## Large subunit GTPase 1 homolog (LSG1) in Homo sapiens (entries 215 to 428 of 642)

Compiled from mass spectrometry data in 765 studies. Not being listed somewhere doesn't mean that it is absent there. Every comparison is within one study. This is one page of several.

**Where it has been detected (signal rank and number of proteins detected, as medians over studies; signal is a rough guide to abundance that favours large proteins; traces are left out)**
Caco-2 cells (Homo sapiens with Severe acute respiratory syndrome coronavirus 2); #2100 of 5100 (4 studies, 1800 to 2500)
HEK293 cells; #2500 of 7000 (31 studies, middle half 2200 to 3200)
PL-21 cells; #2300 of 5700 (1 study)
lymphoma cell lines; #2800 of 9100 (1 study)
A549 cells; #2400 of 6500 (23 studies, middle half 2000 to 3100)
bone marrow mesenchymal stem cells; #2200 of 5500 (2 studies, 1700 to 2700)
NB1 cells; #2700 of 8300 (2 studies, 2000 to 3400)
KG-1 cells; #2300 of 6000 (1 study)
limbal epithelial stem cells; #1900 of 4100 (1 study)
NB4 cells; #2400 of 6000 (1 study)
HEL92.1.7 cells; #2300 of 5800 (1 study)
AC16 cells; #2500 of 6500 (2 studies, 2200 to 2800)
CD8+ T cells; #1700 of 2900 (1 study)
cultured breast cell line; #2600 of 6900 (1 study)
hCMEC/D3 cells; #2300 of 5500 (2 studies, 1300 to 3300)
colon cancer cells; #2400 of 6100 (1 study)
U251 cells; #2300 of 5400 (3 studies, 2200 to 2500)
OCI-AML2 cells; #2300 of 5200 (2 studies, 2200 to 2300)
COR-L24 cells; #2900 of 8500 (1 study)
CD34+ hematopoietic stem/progenitor cells; #2600 of 7000 (1 study)
HPNE cells; #2200 of 4900 (1 study)
JeKo-1 cells; #2300 of 5500 (1 study)
iPSC-derived cardiomyocytes; #2500 of 6500 (3 studies, 2300 to 3800)
A431/CCKBR cells; #1900 of 3500 (1 study)
T-REx-293 cells; #3000 of 8900 (1 study)
bladder cancer cell lines; #2200 of 4900 (1 study)
neuroblastoma cells; #2000 of 3800 (1 study)
OKF6/TERT1 cells; #2100 of 4100 (1 study)
A375 cells; #2500 of 6200 (10 studies, middle half 2200 to 2900)
RS4;11 cells; #2500 of 5800 (1 study)
metastatic pancreatic ductal adenocarcinoma tumor; #2700 of 7000 (1 study)
LPS141 cells; #2600 of 6600 (1 study)
Caki-2 cells; #1800 of 3300 (1 study)
liver sinusoidal endothelial cells; #2700 of 6800 (1 study)
OE19 cells; #1900 of 3200 (1 study)
SET-2 cells; #2500 of 5900 (1 study)
BJ-5ta cells; #2600 of 6400 (1 study)
iPSC-derived astrocytes; #2700 of 6800 (4 studies, 1700 to 3500)
tumor pericytes; #2400 of 5600 (1 study)
induced regulatory T cells; #1900 of 3500 (1 study)
BT-549 cells; #2700 of 7000 (3 studies, 2500 to 2800)
MDA-MB-231 cells; #2500 of 5700 (23 studies, middle half 1700 to 2900)
CaOV3 cells; #2300 of 5000 (1 study)
MOLM-13 cells; #2500 of 5800 (3 studies, 2400 to 2600)
SH-SY5Y cells; #2800 of 7500 (12 studies, middle half 2100 to 3400)
NCI-H2030 cells; #2600 of 6200 (1 study)
HK-2 cells; #2200 of 4600 (2 studies, 1500 to 2900)
MV4-11 cells; #2800 of 7000 (4 studies, 2500 to 3800)
A549 cells (Homo sapiens with Influenza A virus); #2800 of 7100 (4 studies, 1100 to 3400)
22Rv1 cells; #2400 of 5200 (7 studies, 1400 to 2900)
HSC-6 cells; #1900 of 3200 (1 study)
SNU-423 cells; #2700 of 6600 (1 study)
HEL cells; #2500 of 5500 (1 study)
SiHa cells (Homo sapiens with Human papillomavirus type 16); #2100 of 3900 (1 study)
HFF-1 cells; #2800 of 7200 (2 studies, 2700 to 2900)
CD8+ CAR-T cells; #2700 of 6400 (1 study)
Caki-1 cells; #1900 of 3400 (1 study)
HPAF-II cells; #2300 of 4900 (1 study)
trophoblast stem cells; #2400 of 5200 (2 studies, 2300 to 2500)
lung; #3300 of 9800 (2 studies, 2000 to 4600)
HEK293T cells; #2700 of 6300 (29 studies, middle half 1900 to 3400)
bronchial epithelial cells (Homo sapiens with Severe acute respiratory syndrome coronavirus 2); #2500 of 5400 (1 study)
cultured adipocytes; #2600 of 6000 (1 study)
pancreatic neuroendocrine neoplasm; #2800 of 7000 (1 study)
coronary artery smooth muscle cells; #2100 of 4000 (1 study)
cancer-associated fibroblasts; #2800 of 6700 (2 studies, 2400 to 3100)
iPSC-derived cardiac cells; #2800 of 6800 (1 study)
ERα-CALUX cells; #2300 of 4700 (1 study)
MCF10A cells; #2900 of 7200 (5 studies, 2500 to 3500)
THP-1 cells; #2600 of 6000 (11 studies, middle half 2300 to 3100)
THP-1 macrophages (Homo sapiens with Vaccinia virus); #2900 of 7200 (1 study)
MEG-01 cells; #2900 of 7300 (2 studies, 2900 to 3000)
451Lu cells; #2200 of 4000 (1 study)
pericytes; #2800 of 6500 (1 study)
HMC3 cells; #3100 of 8100 (2 studies, 2800 to 3500)
Panc 10.05 cells; #2600 of 5500 (1 study)
PC-3 and PC-3M cells; #1800 of 2600 (1 study)
H9 embryonic stem cells; #2400 of 4600 (1 study)
CHLA-266 cells; #1800 of 2700 (1 study)
ME-1 cells; #2700 of 5800 (1 study)
OCI-AML3 cells; #2700 of 6000 (1 study)
SK-BR-3 cells; #2600 of 5700 (2 studies, 2400 to 2900)
aortic endothelial cells; #3300 of 8600 (1 study)
iPSC-derived midbrain progenitor cells; #2900 of 6700 (1 study)
iPSC-derived cardiomyocyte differentiation culture; #2300 of 4400 (1 study)
OVSAHO cells; #2500 of 5000 (1 study)
epithelial cells; #1900 of 2900 (1 study)
MM6 cells; #2700 of 5900 (1 study)
HCT-15 cells; #2700 of 5900 (2 studies, 1400 to 4000)
induced hepatocytes; #2700 of 5900 (1 study)
SUM159PT cells; #2700 of 5600 (5 studies, 1400 to 3200)
N/TERT keratinocytes; #2400 of 4700 (1 study)
LS1034 cells; #3200 of 7900 (1 study)
brain endothelial cells; #3300 of 8500 (1 study)
PLB-985 cells; #2800 of 5900 (1 study)
EOL-1 cells; #2700 of 5900 (1 study)
SKOV3-IP1 cells; #2800 of 6300 (1 study)
urothelial tumoroids; #2200 of 3800 (1 study)
HCC1937 cells; #2300 of 4100 (1 study)
neural progenitor cells; #3100 of 7300 (3 studies, 2800 to 3100)
umbilical vein endothelial cells; #2700 of 5600 (4 studies, 1700 to 3300)
lentoid bodies; #3400 of 8700 (1 study)
KG-1a cells; #2800 of 6000 (1 study)
astrocytes; #2500 of 4800 (2 studies, 2100 to 3000)
SQ20B cells; #2100 of 3200 (1 study)
QBI-293 cells; #3100 of 7000 (1 study)
skin; #2500 of 4700 (1 study)
OCI cells; #2000 of 2900 (1 study)
MDA-MB-468 cells; #3000 of 6700 (3 studies, 1800 to 3400)
valve interstitial cells; #3200 of 7600 (1 study)
HUVEC; #3000 of 6500 (5 studies, 2200 to 3400)
ML-2 cells; #2800 of 5800 (1 study)
MDA-MB-231-LM2 cells; #2800 of 5600 (1 study)
brain organoids (Homo sapiens with Oropouche virus); #2700 of 5200 (1 study)
luminal progenitor cells; #2900 of 5800 (1 study)
pericytes (Homo sapiens with Human immunodeficiency virus 1 with Severe acute respiratory syndrome coronavirus 2); #3000 of 6500 (1 study)
skin-derived mast cells; #2400 of 4100 (1 study)
enteroids; #3000 of 6300 (1 study)
HepG2 cells; #3200 of 7200 (15 studies, middle half 2900 to 3600)
WPMY-1 cells; #2100 of 3100 (1 study)
OCI-AML5 cells; #2900 of 5900 (1 study)
CuFi-5 cells; #2300 of 3700 (1 study)
HD-MB03 cells; #2500 of 4300 (2 studies, 2100 to 2900)
bronchial epithelial cells (Homo sapiens with Severe acute respiratory syndrome-related coronavirus); #2800 of 5400 (1 study)
kidney endothelial cells; #3500 of 8500 (1 study)
SCC61 cells; #2200 of 3300 (1 study)
skin tumor; #3100 of 6500 (1 study)
exocrine pancreas; #2900 of 5800 (2 studies, 2900 to 3000)
HEK293A cells; #2500 of 4400 (1 study)
SKM-1 cells; #3000 of 6000 (1 study)
medulloblastoma tumor; #3500 of 8300 (1 study)
pericytes (Homo sapiens with Severe acute respiratory syndrome coronavirus 2); #3100 of 6500 (1 study)
dermal fibroblasts; #3000 of 5900 (5 studies, 2600 to 3200)
A375R cells; #2900 of 5600 (1 study)
colorectal tumor; #3500 of 8000 (2 studies, 2900 to 4000)
ECRF24 cells; #2200 of 3300 (1 study)
HMy2.C1R cells; #3400 of 7700 (1 study)
iPSC-derived microglia; #3200 of 6700 (2 studies, 2500 to 3800)
cholangiocytes; #3400 of 7500 (1 study)
PSN1 cells; #3700 of 8900 (1 study)
coronary artery endothelial cells; #2700 of 4800 (2 studies, 2400 to 3000)
colorectal cancer organoids; #3100 of 6300 (2 studies, 2600 to 3600)
HBEC3-KT cells; #2700 of 4600 (1 study)
HFF-1 cells (Homo sapiens with Human betaherpesvirus 5); #2800 of 5100 (1 study)
bronchial epithelial cells; #2900 of 5500 (1 study)
kidney; #3200 of 6400 (1 study)
cardiac endothelial cells; #3600 of 8400 (1 study)
skin organoid epidermis; #3300 of 7100 (1 study)
SW48 cells; #2300 of 3400 (1 study)
TT cells; #3600 of 8100 (1 study)
cerebral organoids; #3200 of 6500 (4 studies, 2200 to 4700)
low-grade serous ovarian carcinoma cell lines; #2900 of 5500 (1 study)
ARPE-19 cells; #3200 of 6600 (2 studies, 3100 to 3400)
BT40 cells; #2700 of 4600 (1 study)
Ewing sarcoma cells; #3400 of 7300 (1 study)
urothelial tumor cells; #2400 of 3700 (1 study)
hepatic stellate cells; #3200 of 6400 (1 study)
lung endothelial cells; #3700 of 8500 (1 study)
WaGa cells (Homo sapiens with Merkel cell polyomavirus); #2500 of 4000 (1 study)
Kasumi-1 cells; #2900 of 5000 (2 studies, 2600 to 3100)
SK-OV-3 cells; #2700 of 4400 (2 studies, 2600 to 2700)
IGROV1 cells; #2900 of 5200 (1 study)
blood outgrowth endothelial cells; #3700 of 8300 (1 study)
endothelial colony forming cells; #3700 of 8300 (1 study)
glioma stem cells; #3400 of 7000 (3 studies, 300 to 3900)
OVCAR-8 cells; #3300 of 6600 (1 study)
PNT1A cells; #3000 of 5300 (1 study)
MRC-5 cells (Homo sapiens with Simian adenovirus Y25 with Severe acute respiratory syndrome coronavirus 2); #3100 of 5900 (1 study)
Mono-Mac-6 cells; #3100 of 6000 (1 study)
SK-N-BE(2) cells (Homo sapiens with Human alphaherpesvirus 3); #3000 of 5600 (1 study)
astrocytes (Homo sapiens with Human immunodeficiency virus 1 with Severe acute respiratory syndrome coronavirus 2); #3000 of 5600 (1 study)
iPSC-derived myoblasts; #3100 of 5700 (1 study)
pancreas; #3000 of 5400 (2 studies)
AML cells; #3100 of 5700 (3 studies, 2200 to 3200)
HEK293T cells (Homo sapiens with Severe acute respiratory syndrome coronavirus 2); #3000 of 5200 (1 study)
astrocytes (Homo sapiens with Severe acute respiratory syndrome coronavirus 2); #3100 of 5600 (1 study)
Capan-2 cells; #2900 of 4900 (1 study)
SK-MEL-239 cells; #2800 of 4700 (1 study)
lung tumor; #3400 of 6800 (2 studies, 2700 to 4200)
liver endothelial cells; #3800 of 8400 (1 study)
VL-17A cells; #3200 of 6100 (1 study)
jejunal enteroids; #3400 of 6700 (1 study)
MRC-5 cells; #3200 of 5900 (1 study)
NT2-D1 cells; #2900 of 4800 (1 study)
differentiated neural progenitor cells; #3200 of 5900 (1 study)
C-28/I2 cells; #2600 of 3800 (1 study)
iPSC-derived endothelial cells; #3400 of 6700 (1 study)
ovarian tumor; #3800 of 8100 (2 studies, 2700 to 4900)
colon organoids; #3600 of 7500 (1 study)
SK-N-BE(2)-C cells; #2900 of 4700 (1 study)
VCaP cells; #3400 of 6300 (2 studies, 3200 to 3500)
MAST109 cells; #4000 of 8700 (1 study)
intestinal epithelial cell monolayers; #3100 of 5500 (1 study)
SK-N-BE(2) cells; #3400 of 6600 (2 studies, 3100 to 3800)
A673 cells; #3300 of 5900 (2 studies, 3100 to 3400)
AGS cells; #3100 of 5300 (3 studies, 2900 to 3600)
THP-1 macrophages; #3400 of 6300 (2 studies, 2900 to 3900)
SNU-387 cells; #3400 of 6300 (2 studies, 3300 to 3400)
colorectal adenoma; #3100 of 5200 (2 studies)
acute myeloid leukemia cells; #2800 of 4300 (1 study)
kidney tubules; #3000 of 5000 (1 study)
HUVEC-CS cells; #3300 of 5900 (1 study)
NCI-H660 cells; #4200 of 9500 (1 study)
iPSC-derived cardioids; #2900 of 4600 (1 study)
double-positive cells; #3300 of 5800 (1 study)
KCNR cells; #4100 of 8700 (1 study)
patient-derived tumoroids; #3500 of 6600 (1 study)
neurons; #3300 of 5800 (1 study)
germinal vesicle oocytes; #3400 of 6000 (1 study)
MDA-MB-415 cells; #2800 of 4000 (1 study)
tumor; #3500 of 6200 (1 study)
naive T cells; #3200 of 5400 (1 study)
endothelial cells; #2900 of 4300 (1 study)
medulloblastoma; #3900 of 7700 (2 studies, 3500 to 4300)